Homo sapiens CRNKL1 (Crooked neck-like protein 1) (entries 1 to 227 of 681)

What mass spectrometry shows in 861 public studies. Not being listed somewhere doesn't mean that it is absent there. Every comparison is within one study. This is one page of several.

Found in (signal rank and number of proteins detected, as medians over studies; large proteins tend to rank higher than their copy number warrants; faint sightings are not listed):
• CHME3 cells	#360 of 3800 (1 study)
• TEX cells	#530 of 6800 (1 study)
• fibroblasts (Homo sapiens with Human betaherpesvirus 5)	#630 of 6900 (1 study)
• embryoid bodies	#850 of 7200 (1 study)
• LM2 cells	#910 of 7400 (1 study)
• Huh7 cells (Homo sapiens with MERS coronavirus)	#880 of 6900 (1 study)
• MDA-MB-231-LM2 cells	#800 of 5600 (1 study)
• Flp-In T-REx 293 cells	#990 of 8300 (1 study)
• SNU-C5 cells (Homo sapiens with Escherichia coli)	#1100 of 9100 (1 study)
• NALM-6 cells	#1000 of 8100 (1 study)
• OCI-Ly1 cells	#1100 of 7900 (1 study)
• mesangial cells	#980 of 6800 (1 study)
• cervical squamous cell carcinoma cells	#950 of 6300 (1 study)
• MAST109 cells	#1100 of 8700 (1 study)
• LNCaP AI cells	#1000 of 6700 (1 study)
• SNU-C5 cells	#1100 of 8000 (1 study)
• Huh7 cells (Homo sapiens with SARS coronavirus)	#1000 of 6500 (1 study)
• KCNR cells	#1200 of 8700 (1 study)
• Mast97 cells	#1200 of 8700 (1 study)
• 1BR3-hTERT cells	#1100 of 7400 (1 study)
• iPSC-derived neural cells	#1200 of 8300 (1 study)
• ovarian clear cell carcinoma cells	#1000 of 6100 (1 study)
• 293T cells	#1200 of 7600 (1 study)
• VL-17A cells	#1100 of 6100 (1 study)
• 293T cells (Homo sapiens with Severe acute respiratory syndrome coronavirus 2)	#1200 of 7600 (1 study)
• GSC456 glioblastoma stem cells	#1200 of 7000 (1 study)
• proximal tubular epithelial cells	#1100 of 6400 (1 study)
• myotubes	#980 of 4800 (1 study)
• WaGa cells (Homo sapiens with Merkel cell polyomavirus)	#920 of 4200 (1 study)
• NCI-H1568 cells	#1200 of 7200 (1 study)
• D283 Med cells	#1400 of 9600 (1 study)
• Hs 578T cells	#1100 of 5600 (2 studies, 800 to 1400)
• MEL202 R625G-DEG cells	#1300 of 7900 (1 study)
• QBI-293 cells	#1300 of 7000 (1 study)
• iPSC-derived midbrain progenitor cells	#1200 of 6700 (1 study)
• osteosarcoma cells	#1300 of 7100 (1 study)
• BT-20 cells	#1400 of 8100 (1 study)
• T2 cells	#1100 of 4700 (1 study)
• glioblastoma stem cells	#920 of 3400 (1 study)
• giant cell tumor of bone cells	#1300 of 7000 (1 study)
• N/TERT-1 keratinocytes	#1300 of 6900 (1 study)
• iPSC-derived cardioids	#1100 of 4600 (1 study)
• MOLT-4 cells	#1200 of 5600 (2 studies, 1100 to 1300)
• mammary xenograft tumor (Homo sapiens with Mus musculus)	#1500 of 8100 (1 study)
• MCF7 and T47D cells	#1400 of 7400 (1 study)
• stem cell-derived cerebral organoids	#1200 of 5600 (1 study)
• iPSC-derived neuronal cells	#1400 of 7600 (1 study)
• B cells	#1200 of 4900 (2 studies, 920 to 1400)
• cardiac organoids	#1200 of 5000 (2 studies, 210 to 2200)
• 1411H cells	#790 of 2100 (1 study)
• A549 cells (Homo sapiens with Simian adenovirus Y25 with Severe acute respiratory syndrome coronavirus 2)	#1400 of 6400 (1 study)
• NBL-S cells	#1100 of 3900 (1 study)
• hCMEC/D3 cells	#1300 of 5500 (2 studies, 660 to 1900)
• bone marrow plasma cells	#1400 of 5900 (1 study)
• HaCaT cells (Homo sapiens with Human alphaherpesvirus 1)	#1300 of 5800 (1 study)
• BT-549 cells	#1500 of 7000 (3 studies, 1200 to 1600)
• KYSE-270 cells	#1600 of 8300 (1 study)
• 451Lu cells	#1100 of 4000 (1 study)
• glioma stem cells	#1500 of 7000 (3 studies, 1300 to 3300)
• SNU-423 cells	#1500 of 6600 (1 study)
• Flp-In 293 cells	#1600 of 7700 (1 study)
• T47D cells	#1400 of 5600 (5 studies, 740 to 2800)
• LS1034 cells	#1700 of 7900 (1 study)
• trophectoderm-like cells	#1700 of 8600 (1 study)
• NCI-H929 cells	#1700 of 8500 (1 study)
• Ewing sarcoma xenograft tumors (Homo sapiens with Mus musculus)	#1400 of 5600 (1 study)
• U1 cells (Homo sapiens with Human immunodeficiency virus 1)	#1500 of 6400 (1 study)
• PeTa cells	#1200 of 3700 (1 study)
• NLF cells	#1100 of 3600 (1 study)
• A549 cells (Homo sapiens with Human adenovirus C serotype 5)	#1400 of 5600 (1 study)
• NB1 cells	#1700 of 8300 (2 studies, 830 to 2700)
• HCCLM3 cells	#1500 of 5800 (1 study)
• COR-L24 cells	#1800 of 8500 (1 study)
• SK-MEL-147 cells	#1700 of 8000 (1 study)
• cultured cancer cells	#1700 of 8300 (1 study)
• JeKo-1 cells	#1400 of 5500 (1 study)
• HL-60 cells	#1400 of 5500 (4 studies, 790 to 2400)
• TIG-3 cells	#1600 of 6700 (1 study)
• A673 cells	#1500 of 5900 (2 studies, 1400 to 1600)
• fibroblasts	#1700 of 7300 (3 studies, 1600 to 2300)
• peripheral blood AML blasts	#1500 of 5500 (1 study)
• MO3.13 cells	#830 of 1700 (3 studies, 430 to 2100)
• RC-K8 cells	#1800 of 7800 (1 study)
• C-28/I2 cells	#1300 of 3800 (1 study)
• SK-N-BE(2) cells (Homo sapiens with Human alphaherpesvirus 3)	#1500 of 5600 (1 study)
• MDA-MB-435 cells	#920 of 2000 (1 study)
• skin tumor	#1700 of 6500 (1 study)
• medulloblastoma tumor	#1900 of 8300 (1 study)
• T-ALL cells	#1400 of 4800 (2 studies, 710 to 2200)
• intestine	#1100 of 2600 (1 study)
• 1321N1 cells	#2200 of 11000 (1 study)
• SCC13 cells	#1400 of 4400 (1 study)
• ventricular zone	#1100 of 2600 (1 study)
• JJN-3 cells	#1900 of 8400 (1 study)
• HBLAK cells	#1000 of 2400 (1 study)
• CD4+ T cells	#1900 of 7700 (2 studies, 1200 to 2500)
• CD4+CCR6+ T cells	#1500 of 5000 (1 study)
• head and neck squamous cell carcinoma tumor	#2000 of 9200 (1 study)
• peripheral blood mononuclear cells	#1600 of 5900 (5 studies, 1100 to 4300)
• K029A cells	#1700 of 6600 (1 study)
• embryonic stem cells	#1800 of 7100 (6 studies, 1300 to 3600)
• KBM-7 cells	#1900 of 7500 (1 study)
• HD-MB03 cells	#1400 of 4300 (2 studies, 1200 to 1600)
• SW480 and SW620 cells	#1300 of 3700 (1 study)
• PNT1A cells	#1600 of 5300 (1 study)
• MKL-1 cells (Homo sapiens with Merkel cell polyomavirus)	#1300 of 3900 (1 study)
• TT cells	#1900 of 8100 (1 study)
• HMC3 cells	#2000 of 8100 (2 studies, 1800 to 2100)
• BT-474 cells	#1700 of 5800 (4 studies, 790 to 3000)
• high-grade glioma	#1300 of 3500 (2 studies)
• neuroblastoma cells	#1400 of 3800 (1 study)
• T-REx-293 cells	#1800 of 7100 (2 studies, 1600 to 2100)
• OV231 cells	#1900 of 7200 (1 study)
• skin-derived mast cells	#1400 of 4100 (1 study)
• RH36 cells	#1400 of 4300 (1 study)
• colon organoids	#1900 of 7500 (1 study)
• B-ALL cells	#950 of 1800 (1 study)
• GP2d cells	#1800 of 6200 (1 study)
• pancreatic neuroendocrine neoplasm	#1900 of 7000 (1 study)
• A549-hACE2 cells	#1800 of 6700 (1 study)
• SH-SY5Y cells	#2000 of 7500 (13 studies, middle half 940 to 2100)
• Jurkat cells	#1800 of 6300 (16 studies, middle half 1500 to 2300)
• A375R cells	#1700 of 5600 (1 study)
• foreskin fibroblasts	#1900 of 7200 (1 study)
• EA.hy926 cells	#2000 of 7900 (2 studies, 1900 to 2100)
• SF188 cells	#1200 of 2800 (1 study)
• KM12L4a cells	#1700 of 5600 (1 study)
• LS180 cells	#2400 of 11000 (1 study)
• iPSC-derived cardiac cells	#1900 of 6800 (1 study)
• A549-hACE2 cells (Homo sapiens with Severe acute respiratory syndrome coronavirus 2)	#1900 of 6700 (1 study)
• OPM-2 cells	#2100 of 8100 (1 study)
• 22Rv1 cells	#1700 of 5600 (6 studies, 940 to 2700)
• VCaP cells	#1800 of 6300 (2 studies, 1100 to 2600)
• Huh7 cells (Homo sapiens with Severe acute respiratory syndrome coronavirus 2)	#1800 of 5900 (2 studies, 1200 to 2400)
• HT-1080 cells	#1900 of 6600 (4 studies, 1200 to 3200)
• peripheral blood leukemia cells	#1800 of 5600 (3 studies, 1600 to 1900)
• SU.86.86 cells	#2100 of 7900 (1 study)
• pancreatic cancer cells	#1900 of 6300 (3 studies, 1400 to 2700)
• SK-BR-3 cells	#1800 of 5600 (3 studies, 540 to 3900)
• cortical plate	#1200 of 2600 (1 study)
• A549 cells (Homo sapiens with Influenza A virus)	#2000 of 7100 (4 studies, 1800 to 3000)
• T24 cells	#1300 of 3000 (3 studies, 1100 to 3700)
• RKO cells	#1700 of 5200 (9 studies, middle half 1400 to 1900)
• PSN1 cells	#2200 of 8900 (1 study)
• HMy2.C1R cells	#2100 of 7700 (1 study)
• MIA PaCa-2 cells	#1900 of 6100 (8 studies, middle half 1500 to 2400)
• PEO1 cells	#1900 of 6300 (1 study)
• neural progenitor cells	#2000 of 7300 (3 studies, 1900 to 2600)
• luminal progenitor cells	#1800 of 5800 (1 study)
• UT-7 cells	#1800 of 5900 (1 study)
• RCC4 cells	#1900 of 6300 (1 study)
• Hep3B2.1-7 cells	#1900 of 6600 (1 study)
• MDA-MB-468 cells	#1900 of 6200 (4 studies, 940 to 3200)
• VM-Cub-1 cells	#1200 of 2400 (1 study)
• prostate cancer cells	#2200 of 8400 (2 studies, 1900 to 2500)
• SaOS-2 cells	#1800 of 5400 (2 studies, 1400 to 2100)
• A549-ACE2 cells	#1800 of 5700 (3 studies, 1100 to 3800)
• HEK293 Flp-In cells	#2200 of 8400 (1 study)
• kidney tubular epithelial cells	#2300 of 9200 (1 study)
• testis	#1900 of 5700 (1 study)
• GAMG cells	#2000 of 7000 (2 studies, 1800 to 2300)
• CD34+ hematopoietic stem/progenitor cells	#2000 of 7000 (1 study)
• Ishikawa cells	#2000 of 6800 (1 study)
• gastric cancer cell lines	#2100 of 7500 (1 study)
• acute myeloid leukemia cells	#1600 of 4300 (1 study)
• SUM159PT cells	#1800 of 5600 (5 studies, 1100 to 3000)
• U937 cells	#1900 of 5800 (5 studies, 1500 to 2500)
• HEK293 cells	#2000 of 6800 (37 studies, middle half 1700 to 2800)
• urothelial tumoroids	#1500 of 3800 (1 study)
• SW480 cells	#2000 of 6700 (8 studies, middle half 1600 to 2400)
• medulloblastoma	#2200 of 7700 (2 studies, 1800 to 2500)
• HBEC3-KT cells	#1700 of 4600 (1 study)
• tumor pericytes	#1900 of 5600 (1 study)
• SW620 cells	#2000 of 6700 (4 studies, 1800 to 2200)
• OECM-1 cells	#2000 of 6700 (1 study)
• cancer cell lines	#2100 of 6900 (2 studies, 1100 to 3100)
• A375 cells	#1900 of 5900 (12 studies, middle half 1700 to 2700)
• renal proximal tubular epithelial cells	#2200 of 7500 (1 study)
• Huh7 cells	#2100 of 7300 (10 studies, middle half 1500 to 2600)
• CD4+ CAR-T cells	#1800 of 5100 (1 study)
• left atrium	#1800 of 5300 (1 study)
• induced pluripotent stem cells	#2200 of 7700 (15 studies, middle half 1700 to 2500)
• Panc 10.05 cells	#1900 of 5500 (1 study)
• NCI-H1975 cells	#2300 of 7900 (1 study)
• urothelial cells (Homo sapiens with BK polyomavirus)	#2200 of 7500 (1 study)
• MCF-7 cells	#1900 of 5600 (24 studies, middle half 1500 to 2200)
• A549 cells	#2100 of 6500 (24 studies, middle half 1600 to 2400)
• A-498 cells	#2200 of 7400 (1 study)
• LP-1 cells	#2300 of 8100 (1 study)
• SiHa cells (Homo sapiens with Human papillomavirus type 16)	#1600 of 3900 (1 study)
• A549-ACE2 cells (Homo sapiens with Severe acute respiratory syndrome coronavirus 2)	#1900 of 5200 (3 studies, 1300 to 2600)
• SK-N-BE(2) cells	#2100 of 6600 (2 studies, 1500 to 2700)
• colorectal cancer organoids	#2100 of 6300 (2 studies, 1200 to 2900)
• urothelial cells	#2300 of 7500 (1 study)
• OV81.2 cells	#2200 of 7200 (1 study)
• MM.1S cells	#2000 of 5900 (7 studies, 1100 to 2600)
• HUVEC-CS cells	#2000 of 5900 (1 study)
• HAP1 cells	#2200 of 7100 (10 studies, middle half 1800 to 2700)
• renal proximal tubular epithelial cells (Homo sapiens with BK polyomavirus)	#2300 of 7500 (1 study)
• NCI-H660 cells	#2600 of 9500 (1 study)
• induced neurons	#2300 of 7600 (3 studies, 2200 to 2400)
• ME-1 cells	#2000 of 5800 (1 study)
• Caco-2 cells	#1900 of 5200 (5 studies, 1600 to 3300)
• NB4 cells	#2000 of 6000 (1 study)
• cultured breast cell line	#2200 of 6900 (1 study)
• THP-1 macrophages (Homo sapiens with Vaccinia virus)	#2300 of 7200 (1 study)
• SK-MEL-28 cells	#2800 of 11000 (1 study)
• iPSC-derived microglia	#2200 of 6700 (2 studies, 1600 to 2700)
• HFFF-TERT fibroblasts (Homo sapiens with human cytomegalovirus)	#2000 of 5800 (1 study)
• MCF7-TR cells	#1500 of 3100 (1 study)
• HFFF-TERT fibroblasts (Homo sapiens with Human betaherpesvirus 5)	#2200 of 7000 (2 studies, 1300 to 3100)
• fibroblasts (Homo sapiens with Murine respirovirus)	#2300 of 7300 (1 study)
• lentoid bodies	#2500 of 8700 (1 study)
• SIG-M5 cells	#2100 of 5800 (1 study)
• 143B cells	#1800 of 4500 (1 study)
• RD cells	#2400 of 7700 (2 studies, 2000 to 2800)
• Caco-2 cells (Homo sapiens with Severe acute respiratory syndrome coronavirus 2)	#1900 of 5100 (4 studies, 1500 to 2200)
• Calu-3 cells (Homo sapiens with Severe acute respiratory syndrome coronavirus 2)	#2400 of 7400 (3 studies, 2200 to 4000)
• SW1463 cells	#2500 of 8600 (1 study)
• HCT116 cells	#2100 of 5700 (28 studies, middle half 1600 to 2400)
• tumor	#2200 of 6200 (1 study)
• BLM cells	#2400 of 7700 (1 study)
• THP-1 cells	#2100 of 6100 (9 studies, middle half 1800 to 2900)
• naive T cells	#2000 of 5400 (1 study)
• neurons	#2100 of 5800 (1 study)
• AML blasts	#2100 of 5800 (2 studies, 1900 to 2300)
• HFFF2 cells (Homo sapiens with Human betaherpesvirus 5)	#2300 of 6800 (1 study)